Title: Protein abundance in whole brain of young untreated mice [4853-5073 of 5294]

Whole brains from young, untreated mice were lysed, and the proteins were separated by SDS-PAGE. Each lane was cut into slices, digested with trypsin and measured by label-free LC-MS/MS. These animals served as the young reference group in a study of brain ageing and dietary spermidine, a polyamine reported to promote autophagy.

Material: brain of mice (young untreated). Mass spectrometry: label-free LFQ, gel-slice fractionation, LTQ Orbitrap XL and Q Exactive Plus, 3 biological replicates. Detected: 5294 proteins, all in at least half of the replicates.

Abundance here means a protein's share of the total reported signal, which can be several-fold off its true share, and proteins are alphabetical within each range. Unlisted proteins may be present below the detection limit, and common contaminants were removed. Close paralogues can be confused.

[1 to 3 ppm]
gene,protein name
Aamp,Angio-associated migratory cell protein
Abl1,Tyrosine-protein kinase ABL1
Acin1,Apoptotic chromatin condensation inducer in the nucleus
Acy3,N-acyl-aromatic-L-amino acid amidohydrolase (carboxylate-forming)
Adar,Double-stranded RNA-specific adenosine deaminase
Aldh3b1/Aldh3b3/Aldh3b2,Aldehyde dehydrogenase family 3 member B1
Alg1,Chitobiosyldiphosphodolichol beta-mannosyltransferase
Ankrd29,Ankyrin repeat domain 29
Arhgef25,Rho guanine nucleotide exchange factor 25
Bloc1s4,Biogenesis of lysosome-related organelles complex 1 subunit 4
Bpnt2,"Golgi-resident adenosine 3',5'-bisphosphate 3'-phosphatase"
Bzw2,eIF5-mimic protein 1
Cacna1a,Voltage-dependent P/Q-type calcium channel subunit alpha-1A
Ccdc12,Coiled-coil domain-containing protein 12
Ccdc85c,Coiled-coil domain-containing protein 85C
Cggbp1,CGG triplet repeat-binding protein 1
Chchd10,Coiled-coil-helix-coiled-coil-helix domain containing 10
Ciao1,Probable cytosolic iron-sulfur protein assembly protein CIAO1
Clcc1,Chloride channel CLIC-like protein 1
Cttnbp2nl,CTTNBP2 N-terminal-like protein
Dcaf5,DDB1- and CUL4-associated factor 5
Dcun1d4,DCN1-like protein 4
Dennd4a,DENN domain containing 4A
Edc3,Enhancer of mRNA-decapping protein 3
Ehhadh,Peroxisomal bifunctional enzyme
Eps8l2,Epidermal growth factor receptor kinase substrate 8-like protein 2
Ergic3,Endoplasmic reticulum-Golgi intermediate compartment protein 3
F3,Tissue factor
Fam120b,Constitutive coactivator of peroxisome proliferator-activated receptor gamma
Fam98a,Protein FAM98A
Fn1,Fibronectin
Gal,Galanin peptides
Gemin6,Gem-associated protein 6
Gne,Bifunctional UDP-N-acetylglucosamine 2-epimerase/N-acetylmannosamine kinase
Gnpat,Dihydroxyacetone phosphate acyltransferase
Gpx7,Glutathione peroxidase 7
Hhatl,Protein-cysteine N-palmitoyltransferase HHAT-like protein
Hmgcs2,"Hydroxymethylglutaryl-CoA synthase, mitochondrial"
Igkv5-39,Immunoglobulin kappa variable 5-39
Ildr2,Immunoglobulin-like domain-containing receptor 2
Inpp5e,Phosphatidylinositol polyphosphate 5-phosphatase type IV
Ipcef1,Interactor protein for cytohesin exchange factors 1
Jph4,Junctophilin-4
Kcmf1,E3 ubiquitin-protein ligase KCMF1
Kcnip3,Calsenilin
Kdm3b,Lysine-specific demethylase 3B
Larp4,La-related protein 4
Limk1,LIM domain kinase 1
Lrfn3,Leucine-rich repeat and fibronectin type-III domain-containing protein 3
Lrrc8b,Volume-regulated anion channel subunit LRRC8B
Lsm12,Protein LSM12
Lsm14a,Protein LSM14 homolog A
Map4k5,Mitogen-activated protein kinase kinase kinase kinase 5
Mbnl2,Muscleblind-like protein 2
Med23,Mediator of RNA polymerase II transcription subunit 23
Morn4,MORN repeat-containing protein 4
Mrpl48,Large ribosomal subunit protein mL48
Mrpl54,Large ribosomal subunit protein mL54
Mrps35,Small ribosomal subunit protein mS35
Mta3,Metastasis-associated protein MTA3
Mto1,"5-taurinomethyluridine-[tRNA] synthase subunit MTO1, mitochondrial"
Ndufa11,NADH dehydrogenase [ubiquinone] 1 alpha subcomplex subunit 11
Ntng1,Netrin-G1
Nup62,Nuclear pore glycoprotein p62
Nxn,Nucleoredoxin
Ormdl2/Ormdl1,ORM1-like protein 2
Palld,Palladin
Pcdha1,Protocadherin alpha 1
Pcm1,Pericentriolar material 1 protein
Pex11b,Peroxisomal membrane protein 11B
Pla2g15,Lysosomal phospholipase A and acyltransferase
Plekhg5,Pleckstrin homology domain-containing family G member 5
Pmch,Pro-MCH
Polr2e,"DNA-directed RNA polymerases I, II, and III subunit RPABC1"
Ppm1l,Protein phosphatase 1L
Ppp4r2,Serine/threonine-protein phosphatase 4 regulatory subunit 2
Prpf39,Pre-mRNA-processing factor 39
Psmg3,Proteasome assembly chaperone 3
Ptn,Pleiotrophin
Ptpdc1,Protein tyrosine phosphatase domain-containing protein 1
Q8R092,Protein C1orf43 homolog
Rcc1,Regulator of chromosome condensation
Rint1,RAD50-interacting protein 1
Rnf185,E3 ubiquitin-protein ligase RNF185
Rwdd2a,RWD domain-containing protein 2A
Sh2d3c,SH2 domain-containing protein 3C
Shfl,Shiftless antiviral inhibitor of ribosomal frameshifting protein homolog
Slc15a2,Solute carrier family 15 member 2
Slc25a42,Mitochondrial coenzyme A transporter SLC25A42
Slc33a1,Acetyl-coenzyme A transporter 1
Slc6a2,Sodium-dependent noradrenaline transporter
Sntb2,Beta-2-syntrophin
Snx9,Sorting nexin-9
Speg,Striated muscle-specific serine/threonine-protein kinase
Spred1,"Sprouty-related, EVH1 domain-containing protein 1"
Sqor,"Sulfide:quinone oxidoreductase, mitochondrial"
Sra1,Steroid receptor RNA activator 1
Srsf4/Srsf6,Serine/arginine-rich splicing factor 4
St8sia3,"Alpha-N-acetylneuraminate alpha-2,8-sialyltransferase ST8SIA3"
Supt16h,FACT complex subunit SPT16
Susd2,Sushi domain-containing protein 2
Susd5,Sushi domain containing 5
Tbc1d4,TBC1 domain family member 4
Tmem38a,Trimeric intracellular cation channel type A
Tmppe,Transmembrane protein with metallophosphoesterase domain
Triqk,Triple QxxK/R motif-containing protein
Ttc5,Tetratricopeptide repeat protein 5
Ube2g2,Ubiquitin-conjugating enzyme E2 G2
Ubl7,Ubiquitin-like protein 7
Vip,VIP peptides
Vma12,Vacuolar ATPase assembly protein VMA12
Wdr6,tRNA (34-2'-O)-methyltransferase regulator WDR6
Yme1l1,ATP-dependent zinc metalloprotease YME1L1
Ythdf1,YTH domain-containing family protein 1

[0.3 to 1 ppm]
gene name,protein
Abtb3,Ankyrin repeat- and BTB/POZ domain-containing protein 3
Adhfe1,"Hydroxyacid-oxoacid transhydrogenase, mitochondrial"
Aldh1l2,Mitochondrial 10-formyltetrahydrofolate dehydrogenase
Ankrd49,Ankyrin repeat domain-containing protein 49
Apoc1,Apolipoprotein C-I
Arap2,"Arf-GAP with Rho-GAP domain, ANK repeat and PH domain-containing protein 2"
Ash2l,Set1/Ash2 histone methyltransferase complex subunit ASH2
Atpaf2,ATP synthase mitochondrial F1 complex assembly factor 2
Atrx,Transcriptional regulator ATRX
Bag3,BAG family molecular chaperone regulator 3
Bbln,Bublin coiled-coil protein
Bcas2,Pre-mRNA-splicing factor SPF27
Bex2,Protein BEX2
Brinp3,BMP/retinoic acid-inducible neural-specific protein 3
Cacnb2,Voltage-dependent L-type calcium channel subunit beta-2
Capg,Macrophage-capping protein
Ccdc127,Coiled-coil domain-containing protein 127
Ccdc90b,"Coiled-coil domain-containing protein 90B, mitochondrial"
Cdc26,Anaphase-promoting complex subunit CDC26
Cdkn2aip,CDKN2A-interacting protein
Chdh,"Choline dehydrogenase, mitochondrial"
Cradd,Death domain-containing protein CRADD
Creg1,Protein CREG1
Cyth1,Cytohesin-1
Dnajb5,DnaJ homolog subfamily B member 5
Dnajc16,DnaJ homolog subfamily C member 16
Ece1,Endothelin-converting enzyme 1
Ecsit,"Evolutionarily conserved signaling intermediate in Toll pathway, mitochondrial"
Eno3,Beta-enolase
Enpp1,Ectonucleotide pyrophosphatase/phosphodiesterase family member 1
Exosc4,Exosome complex component RRP41
Fhip2b,FHF complex subunit HOOK-interacting protein 2B
Gabra2,Gamma-aminobutyric acid receptor subunit alpha-2
Gan,Gigaxonin
Gfra1,GDNF family receptor alpha-1
Grin2a,"Glutamate receptor ionotropic, NMDA 2A"
Grp,Gastrin-releasing peptide
Gtf2e1,General transcription factor IIE subunit 1
Gtf3c1,General transcription factor 3C polypeptide 1
Gusb,Beta-glucuronidase
Hcls1,Hematopoietic lineage cell-specific protein
Hspbp1,Hsp70-binding protein 1
Ift27,Intraflagellar transport protein 27 homolog
Ift74,Intraflagellar transport protein 74 homolog
Il6st,Interleukin-6 receptor subunit beta
Irf2bp1,Interferon regulatory factor 2-binding protein 1
Irf2bp2,Interferon regulatory factor 2-binding protein 2
Kctd17,Potassium channel tetramerisation domain containing 17
Kif21b,Kinesin-like protein KIF21B
Larp4b,La-related protein 4B
Las1l,Ribosomal biogenesis protein LAS1L
Lgmn,Legumain
Lpcat2,Lysophosphatidylcholine acyltransferase 2
Lrrtm1,Leucine-rich repeat transmembrane neuronal protein 1
Lss,Lanosterol synthase
Mapk8ip2,C-Jun-amino-terminal kinase-interacting protein 2
Mb21d2,Nucleotidyltransferase MB21D2
Mblac1,Metallo-beta-lactamase domain-containing protein 1
Mctp1,Multiple C2 and transmembrane domain-containing protein 1
Mcur1,Mitochondrial calcium uniporter regulator 1
Mid1ip1,Mid1-interacting protein 1
Mobp,Myelin-associated oligodendrocyte basic protein
Napepld,N-acyl-phosphatidylethanolamine-hydrolyzing phospholipase D
Npdc1,Neural proliferation differentiation and control protein 1
Nucb2,Nucleobindin-2
Pars2,"Probable proline--tRNA ligase, mitochondrial"
Pdcl,Phosducin-like protein
Peak1,Inactive tyrosine-protein kinase PEAK1
Pet100,"Protein PET100 homolog, mitochondrial"
Phospho2,Pyridoxal phosphate phosphatase PHOSPHO2
Pkig,cAMP-dependent protein kinase inhibitor gamma
Plekhm2,Pleckstrin homology domain-containing family M member 2
Pnoc,Prepronociceptin
Pofut2,GDP-fucose protein O-fucosyltransferase 2
Ppdpf,Pancreatic progenitor cell differentiation and proliferation factor
Ppp3cc,Serine/threonine-protein phosphatase 2B catalytic subunit gamma isoform
Ppp4r1,Serine/threonine-protein phosphatase 4 regulatory subunit 1
Psen1/Psen2,Presenilin-1
Psmb8,Proteasome subunit beta type-8
Psmd10,26S proteasome non-ATPase regulatory subunit 10
Ptk7,Inactive tyrosine-protein kinase 7
Ptprk,Receptor-type tyrosine-protein phosphatase kappa
Q9CYI0,Protein Njmu-R1
Rnf112,RING finger protein 112
Ryr3,Ryanodine receptor 3
Scrib,Protein scribble homolog
Sdhaf4,"Succinate dehydrogenase assembly factor 4, mitochondrial"
Selenos,Selenoprotein S
Serpinh1,Serpin H1
Sipa1l1,Signal-induced proliferation-associated 1-like protein 1
Slc20a1,Sodium-dependent phosphate transporter 1
Sorbs2,Sorbin and SH3 domain-containing protein 2
Sorcs1,VPS10 domain-containing receptor SorCS1
Srrm1,Serine/arginine repetitive matrix protein 1
Ston2,Stonin-2
Stx5,Syntaxin-5
Tmed5,Transmembrane emp24 domain-containing protein 5
Tmem205,Transmembrane protein 205
Tpm2,Tropomyosin beta chain
Trhde,Thyrotropin-releasing hormone-degrading ectoenzyme
Trmt6,tRNA (adenine(58)-N(1))-methyltransferase non-catalytic subunit TRM6
Trmu,Mitochondrial tRNA-specific 2-thiouridylase 1
Ubr5,E3 ubiquitin-protein ligase UBR5
Unk,RING finger protein unkempt homolog
Usp20,Ubiquitin carboxyl-terminal hydrolase 20
Xab2,Pre-mRNA-splicing factor SYF1
Ylpm1,YLP motif-containing protein 1